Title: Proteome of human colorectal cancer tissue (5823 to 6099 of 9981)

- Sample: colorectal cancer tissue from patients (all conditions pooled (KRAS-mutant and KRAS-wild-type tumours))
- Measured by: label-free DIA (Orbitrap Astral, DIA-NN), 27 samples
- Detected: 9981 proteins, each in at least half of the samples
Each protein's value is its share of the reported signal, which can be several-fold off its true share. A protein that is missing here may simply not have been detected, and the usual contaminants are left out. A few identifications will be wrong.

Rank	Gene name	Protein id	Description	Abundance (ppm)	Found in
5823	TRMT1	Q9NXH9	tRNA (guanine(26)-N(2))-dimethyltransferase	10	27/27
5824	TEX10	Q9NXF1	Testis-expressed protein 10	10	27/27
5825	COX7B	P24311	Cytochrome c oxidase subunit 7B, mitochondrial	10	26/27
5826	CDK18	Q07002	Cyclin-dependent kinase 18	10	27/27
5827	CHI3L1	P36222	Chitinase-3-like protein 1	10	27/27
5828	STX16	O14662	Syntaxin-16	10	27/27
5829	POLD3	Q15054	DNA polymerase delta subunit 3	10	27/27
5830	SYNJ1	O43426	Synaptojanin-1	10	27/27
5831	BRD8	Q9H0E9	Bromodomain-containing protein 8	10	27/27
5832	FAN1	Q9Y2M0	Fanconi-associated nuclease 1	10	17/27
5833	ANAPC5	Q9UJX4	Anaphase-promoting complex subunit 5	10	27/27
5834	EPM2AIP1	Q7L775	EPM2A-interacting protein 1	10	27/27
5835	SLC39A14	Q15043	Metal cation symporter ZIP14	10	27/27
5836	CLCN2	P51788	Chloride channel protein 2	10	27/27
5837	ENO3	P13929	Beta-enolase	10	27/27
5838	REP15	Q6BDI9	Rab15 effector protein	10	22/27
5839	GTF2E2	P29084	Transcription initiation factor IIE subunit beta	10	27/27
5840	TOX3	O15405	TOX high mobility group box family member 3	10	18/27
5841	PSME4	Q14997	Proteasome activator complex subunit 4	10	27/27
5842	NUDT8	Q8WV74	Mitochondrial coenzyme A diphosphatase NUDT8	10	27/27
5843	CYP2D6	P10635	Cytochrome P450 2D6	10	21/27
5844	KIAA1671	Q9BY89	Uncharacterized protein KIAA1671	10	27/27
5845	HACL1	Q9UJ83	2-hydroxyacyl-CoA lyase 1	10	27/27
5846	INTS10	Q9NVR2	Integrator complex subunit 10	10	27/27
5847	ADD2	P35612	Beta-adducin	10	27/27
5848	GTPBP10	A4D1E9	GTP-binding protein 10	10	27/27
5849	SLC25A19	Q9HC21	Mitochondrial thiamine pyrophosphate carrier	10	27/27
5850	LRRC8C	Q8TDW0	Volume-regulated anion channel subunit LRRC8C	10	27/27
5851	TXNIP	Q9H3M7	Thioredoxin-interacting protein	10	27/27
5852	ZNF598	Q86UK7	E3 ubiquitin-protein ligase ZNF598	10	27/27
5853	CFTR	P13569	Cystic fibrosis transmembrane conductance regulator	10	26/27
5854	TFDP1	Q14186	Transcription factor Dp-1	10	27/27
5855	DDC	P20711	Aromatic-L-amino-acid decarboxylase	10	27/27
5856	MARK3	P27448	MAP/microtubule affinity-regulating kinase 3	10	27/27
5857	NUDT4B	A0A024RBG1	Diphosphoinositol polyphosphate phosphohydrolase NUDT4B	10	25/27
5858	TTF2	Q9UNY4	Transcription termination factor 2	10	27/27
5859	IGHV2-26	A0A0B4J1V2	Immunoglobulin heavy variable 2-26	10	27/27
5860	CMSS1	Q9BQ75	Protein CMSS1	10	27/27
5861	CAPS	Q13938	Calcyphosin	10	24/27
5862	KALRN	O60229	Kalirin	10	27/27
5863	SMARCAD1	Q9H4L7	SWI/SNF-related matrix-associated actin-dependent regulator of chromatin subfamily A containing DEAD/H box 1	10	27/27
5864	SPG11	Q96JI7	Spatacsin	10	27/27
5865	METTL15	A6NJ78	12S rRNA N(4)-cytidine methyltransferase METTL15	10	27/27
5866	ACVR1	Q04771	Activin receptor type-1	10	27/27
5867	AGAP3	Q96P47	Arf-GAP with GTPase, ANK repeat and PH domain-containing protein 3	10	27/27
5868	VASN	Q6EMK4	Vasorin	10	27/27
5869	PXMP2	Q9NR77	Peroxisomal membrane protein 2	10	26/27
5870	SLC43A2	Q8N370	Large neutral amino acids transporter small subunit 4	10	27/27
5871	GLMP	Q8WWB7	Glycosylated lysosomal membrane protein	10	27/27
5872	PIK3AP1	Q6ZUJ8	Phosphoinositide 3-kinase adapter protein 1	10	27/27
5873	ATP2C2	O75185	Calcium-transporting ATPase type 2C member 2	10	27/27
5874	EPS8L1	Q8TE68	Epidermal growth factor receptor kinase substrate 8-like protein 1	10	27/27
5875	C6orf136	Q5SQH8	Uncharacterized protein C6orf136	10	27/27
5876	MIF4GD	A9UHW6	MIF4G domain-containing protein	10	27/27
5877	SLC4A7	Q9Y6M7	Sodium bicarbonate cotransporter 3	10	27/27
5878	RNF123	Q5XPI4	E3 ubiquitin-protein ligase RNF123	10	27/27
5879	CCM2	Q9BSQ5	Cerebral cavernous malformations 2 protein	10	27/27
5880	SH3BP4	Q9P0V3	SH3 domain-binding protein 4	10	27/27
5881	ARIH2	O95376	E3 ubiquitin-protein ligase ARIH2	10	27/27
5882	PIP4P2	Q8N4L2	Type 2 phosphatidylinositol 4,5-bisphosphate 4-phosphatase	10	27/27
5883	SNX8	Q9Y5X2	Sorting nexin-8	10	27/27
5884	NAA35	Q5VZE5	N-alpha-acetyltransferase 35, NatC auxiliary subunit	10	27/27
5885	ME3	Q16798	NADP-dependent malic enzyme, mitochondrial	10	27/27
5886	YBX2	Q9Y2T7	Y-box-binding protein 2	10	25/27
5887	CWC27	Q6UX04	Spliceosome-associated protein CWC27 homolog	10	27/27
5888	MIDEAS	Q6PJG2	Mitotic deacetylase-associated SANT domain protein	10	27/27
5889	TRIM41	Q8WV44	E3 ubiquitin-protein ligase TRIM41	10	26/27
5890	D2HGDH	Q8N465	D-2-hydroxyglutarate dehydrogenase, mitochondrial	10	27/27
5891	C6orf120	Q7Z4R8	UPF0669 protein C6orf120	10	27/27
5892	PCDHB2	Q9Y5E7	Protocadherin beta-2	10	26/27
5893	WAPL	Q7Z5K2	Wings apart-like protein homolog	10	27/27
5894	USP30	Q70CQ3	Ubiquitin carboxyl-terminal hydrolase 30	10	26/27
5895	AQP1	P29972	Aquaporin-1	10	27/27
5896	TRIM33	Q9UPN9	E3 ubiquitin-protein ligase TRIM33	10	27/27
5897	CTSK	P43235	Cathepsin K	10	27/27
5898	ASAP1	Q9ULH1	Arf-GAP with SH3 domain, ANK repeat and PH domain-containing protein 1	10	27/27
5899	FARP2	O94887	FERM, ARHGEF and pleckstrin domain-containing protein 2	10	27/27
5900	PECR	Q9BY49	Peroxisomal trans-2-enoyl-CoA reductase	10	27/27
5901	TYW5	A2RUC4	tRNA wybutosine-synthesizing protein 5	10	27/27
5902	TAF5	Q15542	Transcription initiation factor TFIID subunit 5	10	27/27
5903	TRUB1	Q8WWH5	Pseudouridylate synthase TRUB1	10	27/27
5904	ARHGEF40	Q8TER5	Rho guanine nucleotide exchange factor 40	10	27/27
5905	BHLHA15	Q7RTS1	Class A basic helix-loop-helix protein 15	10	26/27
5906	CLN6	Q9NWW5	Ceroid-lipofuscinosis neuronal protein 6	10	27/27
5907	DMTN	Q08495	Dematin	10	27/27
5908	SUDS3	Q9H7L9	Sin3 histone deacetylase corepressor complex component SDS3	10	27/27
5909	SUGP1	Q8IWZ8	SURP and G-patch domain-containing protein 1	10	27/27
5910	MED15	Q96RN5	Mediator of RNA polymerase II transcription subunit 15	10	27/27
5911	GTF3C1	Q12789	General transcription factor 3C polypeptide 1	10	27/27
5912	IGKV1-8	A0A0C4DH67	Immunoglobulin kappa variable 1-8	10	27/27
5913	TRMT2A	Q8IZ69	tRNA (uracil-5-)-methyltransferase homolog A	10	27/27
5914	AGPAT1	Q99943	1-acyl-sn-glycerol-3-phosphate acyltransferase alpha	10	27/27
5915	UNK	Q9C0B0	RING finger protein unkempt homolog	10	27/27
5916	SPEN	Q96T58	Msx2-interacting protein	10	27/27
5917	GUCY1A1	Q02108	Guanylate cyclase soluble subunit alpha-1	10	27/27
5918	PABIR1	Q96E09	PPP2R1A-PPP2R2A-interacting phosphatase regulator 1	10	27/27
5919	TRAFD1	O14545	TRAF-type zinc finger domain-containing protein 1	10	27/27
5920	SIRT3	Q9NTG7	NAD-dependent protein deacetylase sirtuin-3, mitochondrial	10	27/27
5921	ELP5	Q8TE02	Elongator complex protein 5	10	27/27
5922	PLEKHA7	Q6IQ23	Pleckstrin homology domain-containing family A member 7	10	27/27
5923	LGALS8	O00214	Galectin-8	10	27/27
5924	DEGS1	O15121	Sphingolipid delta(4)-desaturase DES1	10	27/27
5925	TMEM126B	Q8IUX1	Complex I assembly factor TMEM126B, mitochondrial	10	27/27
5926	PCDHGA12	O60330	Protocadherin gamma-A12	10	26/27
5927	GALNT10	Q86SR1	Polypeptide N-acetylgalactosaminyltransferase 10	10	27/27
5928	CHCHD5	Q9BSY4	Coiled-coil-helix-coiled-coil-helix domain-containing protein 5	10	27/27
5929	DIPK2A	Q8NDZ4	Divergent protein kinase domain 2A	10	27/27
5930	PPP1R13L	Q8WUF5	RelA-associated inhibitor	10	27/27
5931	ATRN	O75882	Attractin	10	27/27
5932	IGLV2-18	A0A075B6J9	Immunoglobulin lambda variable 2-18	10	27/27
5933	KIDINS220	Q9ULH0	Kinase D-interacting substrate of 220 kDa	10	27/27
5934	RUNX3	Q13761	Runt-related transcription factor 3	10	27/27
5935	TTC27	Q6P3X3	Tetratricopeptide repeat protein 27	10	27/27
5936	ENPP1	P22413	Ectonucleotide pyrophosphatase/phosphodiesterase family member 1	10	27/27
5937	MED1	Q15648	Mediator of RNA polymerase II transcription subunit 1	10	27/27
5938	PLEKHA2	Q9HB19	Pleckstrin homology domain-containing family A member 2	10	27/27
5939	DSCC1	Q9BVC3	Sister chromatid cohesion protein DCC1	10	27/27
5940	CYTH1	Q15438	Cytohesin-1	10	27/27
5941	TMEM168	Q9H0V1	Transmembrane protein 168	10	27/27
5942	SFXN5	Q8TD22	Sideroflexin-5	10	26/27
5943	RHBDF1	Q96CC6	Inactive rhomboid protein 1	10	27/27
5944	RPP38	P78345	Ribonuclease P protein subunit p38	10	27/27
5945	AFMID	Q63HM1	Kynurenine formamidase	10	26/27
5946	IL1RN	P18510	Interleukin-1 receptor antagonist protein	9.9	27/27
5947	RALGAPA1	Q6GYQ0	Ral GTPase-activating protein subunit alpha-1	9.9	27/27
5948	EPHA2	P29317	Ephrin type-A receptor 2	9.9	27/27
5949	SMG5	Q9UPR3	Nonsense-mediated mRNA decay factor SMG5	9.9	27/27
5950	USP3	Q9Y6I4	Ubiquitin carboxyl-terminal hydrolase 3	9.9	27/27
5951	GMEB2	Q9UKD1	Glucocorticoid modulatory element-binding protein 2	9.9	27/27
5952	ICAM2	P13598	Intercellular adhesion molecule 2	9.9	27/27
5953	SERPINB10	P48595	Serpin B10	9.9	27/27
5954	CYLD	Q9NQC7	Ubiquitin carboxyl-terminal hydrolase CYLD	9.9	27/27
5955	COX16	Q9P0S2	Cytochrome c oxidase assembly protein COX16 homolog, mitochondrial	9.9	26/27
5956	KLHL22	Q53GT1	Kelch-like protein 22	9.9	27/27
5957	ZC2HC1A	Q96GY0	Zinc finger C2HC domain-containing protein 1A	9.9	27/27
5958	LRRC8D	Q7L1W4	Volume-regulated anion channel subunit LRRC8D	9.9	27/27
5959	UBAP1	Q9NZ09	Ubiquitin-associated protein 1	9.9	27/27
5960	PTPRJ	Q12913	Receptor-type tyrosine-protein phosphatase eta	9.9	27/27
5961	YOD1	Q5VVQ6	Ubiquitin thioesterase OTU1	9.9	27/27
5962	MAGI1	Q96QZ7	Membrane-associated guanylate kinase, WW and PDZ domain-containing protein 1	9.9	27/27
5963	NXPE4	Q6UWF7	NXPE family member 4	9.9	25/27
5964	MED18	Q9BUE0	Mediator of RNA polymerase II transcription subunit 18	9.9	27/27
5965	POLR2D	O15514	DNA-directed RNA polymerase II subunit RPB4	9.9	27/27
5966	NTAN1	Q96AB6	Protein N-terminal asparagine amidohydrolase	9.9	27/27
5967	TAF6	P49848	Transcription initiation factor TFIID subunit 6	9.9	27/27
5968	PKIB	Q9C010	cAMP-dependent protein kinase inhibitor beta	9.9	25/27
5969	COIL	P38432	Coilin	9.9	27/27
5970	PYURF	Q96I23	Protein preY, mitochondrial	9.9	27/27
5971	GDAP2	Q9NXN4	Ganglioside-induced differentiation-associated protein 2	9.9	27/27
5972	MTMR12	Q9C0I1	Myotubularin-related protein 12	9.9	27/27
5973	COMMD1	Q8N668	COMM domain-containing protein 1	9.9	27/27
5974	YJU2	Q9BW85	Splicing factor YJU2	9.9	27/27
5975	DMXL1	Q9Y485	DmX-like protein 1	9.9	27/27
5976	FHOD1	Q9Y613	FH1/FH2 domain-containing protein 1	9.8	27/27
5977	RANGRF	Q9HD47	Ran guanine nucleotide release factor	9.8	27/27
5978	PHAF1	Q9BSU1	Phagosome assembly factor 1	9.8	27/27
5979	PHF10	Q8WUB8	PHD finger protein 10	9.8	27/27
5980	NDE1	Q9NXR1	Nuclear distribution protein nudE homolog 1	9.8	27/27
5981	KIAA1143	Q96AT1	Uncharacterized protein KIAA1143	9.8	26/27
5982	PLTP	P55058	Phospholipid transfer protein	9.8	27/27
5983	INPP4B	O15327	Inositol polyphosphate 4-phosphatase type II	9.8	27/27
5984	C4orf33	Q8N1A6	UPF0462 protein C4orf33	9.8	24/27
5985	ZKSCAN1	P17029	Zinc finger protein with KRAB and SCAN domains 1	9.8	27/27
5986	RABGEF1	Q9UJ41	Rab5 GDP/GTP exchange factor	9.8	27/27
5987	GOLGA1	Q92805	Golgin subfamily A member 1	9.8	27/27
5988	TCEAL4	Q96EI5	Transcription elongation factor A protein-like 4	9.8	27/27
5989	DEPTOR	Q8TB45	DEP domain-containing mTOR-interacting protein	9.8	27/27
5990	ELOVL1	Q9BW60	Very long chain fatty acid elongase 1	9.8	27/27
5991	SLIT2	O94813	Slit homolog 2 protein	9.8	25/27
5992	RAPGEF6	Q8TEU7	Rap guanine nucleotide exchange factor 6	9.8	27/27
5993	NOP10	Q9NPE3	H/ACA ribonucleoprotein complex subunit 3	9.8	27/27
5994	TENT5A	Q96IP4	Terminal nucleotidyltransferase 5A	9.7	26/27
5995	ATF7IP	Q6VMQ6	Activating transcription factor 7-interacting protein 1	9.7	27/27
5996	FOXP1	Q9H334	Forkhead box protein P1	9.7	27/27
5997	EEPD1	Q7L9B9	Endonuclease/exonuclease/phosphatase family domain-containing protein 1	9.7	27/27
5998	MRPL30	Q8TCC3	Large ribosomal subunit protein uL30m	9.7	26/27
5999	CDK9	P50750	Cyclin-dependent kinase 9	9.7	27/27
6000	MB21D2	Q8IYB1	Nucleotidyltransferase MB21D2	9.7	27/27
6001	CALHM5	Q8N5C1	Calcium homeostasis modulator protein 5	9.7	27/27
6002	RASSF2	P50749	Ras association domain-containing protein 2	9.7	27/27
6003	TRAF3IP3	Q9Y228	TRAF3-interacting JNK-activating modulator	9.7	27/27
6004	PPM1M	Q96MI6	Protein phosphatase 1M	9.7	25/27
6005	TRMT10A	Q8TBZ6	tRNA methyltransferase 10 homolog A	9.7	27/27
6006	CPXM1	Q96SM3	Probable carboxypeptidase X1	9.7	27/27
6007	CC2D1B	Q5T0F9	Coiled-coil and C2 domain-containing protein 1B	9.7	27/27
6008	TXNDC15	Q96J42	Thioredoxin domain-containing protein 15	9.7	27/27
6009	NFKBIE	O00221	NF-kappa-B inhibitor epsilon	9.7	27/27
6010	SLC35E1	Q96K37	Solute carrier family 35 member E1	9.7	27/27
6011	CWC22	Q9HCG8	Pre-mRNA-splicing factor CWC22 homolog	9.7	27/27
6012	MBOAT1	Q6ZNC8	Membrane-bound glycerophospholipid O-acyltransferase 1	9.7	27/27
6013	NBL1	P41271	Neuroblastoma suppressor of tumorigenicity 1	9.7	27/27
6014	RAB12	Q6IQ22	Ras-related protein Rab-12	9.7	27/27
6015	RBM4B	Q9BQ04	RNA-binding protein 4B	9.7	27/27
6016	INTS14	Q96SY0	Integrator complex subunit 14	9.7	27/27
6017	DDX51	Q8N8A6	ATP-dependent RNA helicase DDX51	9.7	26/27
6018	TRIP13	Q15645	Pachytene checkpoint protein 2 homolog	9.7	27/27
6019	MSH3	P20585	DNA mismatch repair protein Msh3	9.7	27/27
6020	MED24	O75448	Mediator of RNA polymerase II transcription subunit 24	9.7	27/27
6021	MAF1	Q9H063	Repressor of RNA polymerase III transcription MAF1 homolog	9.7	27/27
6022	TAF10	Q12962	Transcription initiation factor TFIID subunit 10	9.6	27/27
6023	PIK3CD	O00329	Phosphatidylinositol 4,5-bisphosphate 3-kinase catalytic subunit delta isoform	9.6	27/27
6024	VNN2	O95498	Pantetheine hydrolase VNN2	9.6	27/27
6025	MRPL35	Q9NZE8	Large ribosomal subunit protein bL35m	9.6	27/27
6026	RAB3IP	Q96QF0	Rab-3A-interacting protein	9.6	27/27
6027	ORC3	Q9UBD5	Origin recognition complex subunit 3	9.6	27/27
6028	NUDT16L1	Q9BRJ7	Tudor-interacting repair regulator protein	9.6	27/27
6029	MFSD6	Q6ZSS7	Major facilitator superfamily domain-containing protein 6	9.6	27/27
6030	TBC1D2	Q9BYX2	TBC1 domain family member 2A	9.6	27/27
6031	IGHV3-73	A0A0B4J1V6	Immunoglobulin heavy variable 3-73	9.6	27/27
6032	MMP8	P22894	Neutrophil collagenase	9.6	27/27
6033	SEL1L3	Q68CR1	Protein sel-1 homolog 3	9.6	27/27
6034	ARID3A	Q99856	AT-rich interactive domain-containing protein 3A	9.6	27/27
6035	EFCAB14	O75071	EF-hand calcium-binding domain-containing protein 14	9.6	27/27
6036	ANAPC10	Q9UM13	Anaphase-promoting complex subunit 10	9.6	27/27
6037	AFF4	Q9UHB7	AF4/FMR2 family member 4	9.6	27/27
6038	UHRF1	Q96T88	E3 ubiquitin-protein ligase UHRF1	9.6	27/27
6039	SULT1C2	O00338	Sulfotransferase 1C2	9.6	27/27
6040	USP34	Q70CQ2	Ubiquitin carboxyl-terminal hydrolase 34	9.6	27/27
6041	ZMYM2	Q9UBW7	Zinc finger MYM-type protein 2	9.6	27/27
6042	CDS1	Q92903	Phosphatidate cytidylyltransferase 1	9.6	27/27
6043	MAP7D3	Q8IWC1	MAP7 domain-containing protein 3	9.6	27/27
6044	MANSC1	Q9H8J5	MANSC domain-containing protein 1	9.6	26/27
6045	CLCN3	P51790	H(+)/Cl(-) exchange transporter 3	9.6	27/27
6046	USP16	Q9Y5T5	Ubiquitin carboxyl-terminal hydrolase 16	9.6	27/27
6047	HEXIM1	O94992	Protein HEXIM1	9.6	27/27
6048	MUC5AC	P98088	Mucin-5AC	9.6	25/27
6049	DSTYK	Q6XUX3	Dual serine/threonine and tyrosine protein kinase	9.5	27/27
6050	GZMA	P12544	Granzyme A	9.5	27/27
6051	MPZ	P25189	Myelin protein P0	9.5	19/27
6052	SLC2A3	P11169	Solute carrier family 2, facilitated glucose transporter member 3	9.5	27/27
6053	NAF1	Q96HR8	H/ACA ribonucleoprotein complex non-core subunit NAF1	9.5	27/27
6054	NSMCE4A	Q9NXX6	Non-structural maintenance of chromosomes element 4 homolog A	9.5	27/27
6055	N4BP1	O75113	NEDD4-binding protein 1	9.5	27/27
6056	SEPTIN4	O43236	Septin-4	9.5	27/27
6057	MANEA	Q5SRI9	Glycoprotein endo-alpha-1,2-mannosidase	9.5	26/27
6058	CDH3	P22223	Cadherin-3	9.5	25/27
6059	BLOC1S6	Q9UL45	Biogenesis of lysosome-related organelles complex 1 subunit 6	9.5	27/27
6060	SCRN3	Q0VDG4	Secernin-3	9.5	27/27
6061	RNF5	Q99942	E3 ubiquitin-protein ligase RNF5	9.5	25/27
6062	MARVELD2	Q8N4S9	MARVEL domain-containing protein 2	9.5	26/27
6063	NCBP2AS2	Q69YL0	Protein NCBP2AS2	9.5	27/27
6064	SRPK2	P78362	SRSF protein kinase 2	9.5	27/27
6065	LTBP3	Q9NS15	Latent-transforming growth factor beta-binding protein 3	9.5	27/27
6066	ERCC3	P19447	General transcription and DNA repair factor IIH helicase/translocase subunit XPB	9.5	27/27
6067	ZBTB21	Q9ULJ3	Zinc finger and BTB domain-containing protein 21	9.5	27/27
6068	CPEB4	Q17RY0	Cytoplasmic polyadenylation element-binding protein 4	9.5	27/27
6069	AURKA	O14965	Aurora kinase A	9.5	27/27
6070	PKIG	Q9Y2B9	cAMP-dependent protein kinase inhibitor gamma	9.5	27/27
6071	IL17RB	Q9NRM6	Interleukin-17 receptor B	9.5	25/27
6072	SKAP2	O75563	Src kinase-associated phosphoprotein 2	9.5	27/27
6073	RABL2B	Q9UNT1	Rab-like protein 2B	9.5	27/27
6074	L3HYPDH	Q96EM0	Trans-3-hydroxy-L-proline dehydratase	9.5	27/27
6075	MGAT5	Q09328	Alpha-1,6-mannosylglycoprotein 6-beta-N-acetylglucosaminyltransferase A	9.5	27/27
6076	GNPTG	Q9UJJ9	N-acetylglucosamine-1-phosphotransferase subunit gamma	9.5	27/27
6077	UBTD2	Q8WUN7	Ubiquitin domain-containing protein 2	9.5	27/27
6078	MTMR2	Q13614	Phosphatidylinositol-3,5-bisphosphate 3-phosphatase MTMR2	9.4	27/27
6079	TUSC2	O75896	Tumor suppressor candidate 2	9.4	27/27
6080	SERAC1	Q96JX3	Protein SERAC1	9.4	27/27
6081	GUCY1B1	Q02153	Guanylate cyclase soluble subunit beta-1	9.4	27/27
6082	PTPN7	P35236	Tyrosine-protein phosphatase non-receptor type 7	9.4	27/27
6083	CRABP1	P29762	Cellular retinoic acid-binding protein 1	9.4	24/27
6084	PAFAH2	Q99487	Platelet-activating factor acetylhydrolase 2, cytoplasmic	9.4	27/27
6085	RAP2A	P10114	Ras-related protein Rap-2a	9.4	27/27
6086	TRPT1	Q86TN4	tRNA 2'-phosphotransferase 1	9.4	27/27
6087	KDELR3	O43731	ER lumen protein-retaining receptor 3	9.4	27/27
6088	DNAJB12	Q9NXW2	DnaJ homolog subfamily B member 12	9.4	27/27
6089	F10	P00742	Coagulation factor X	9.4	27/27
6090	NUDT15	Q9NV35	Nucleotide triphosphate diphosphatase NUDT15	9.4	27/27
6091	VWA2	Q5GFL6	von Willebrand factor A domain-containing protein 2	9.4	25/27
6092	HVCN1	Q96D96	Voltage-gated hydrogen channel 1	9.4	27/27
6093	TMEM141	Q96I45	Transmembrane protein 141	9.4	27/27
6094	RBM7	Q9Y580	RNA-binding protein 7	9.4	27/27
6095	FGFR1OP2	Q9NVK5	FGFR1 oncogene partner 2	9.4	27/27
6096	FNBP4	Q8N3X1	Formin-binding protein 4	9.4	27/27
6097	KDM1B	Q8NB78	Lysine-specific histone demethylase 2	9.4	27/27
6098	DYNC1I1	O14576	Cytoplasmic dynein 1 intermediate chain 1	9.4	27/27
6099	UGT8	Q16880	2-hydroxyacylsphingosine 1-beta-galactosyltransferase	9.4	27/27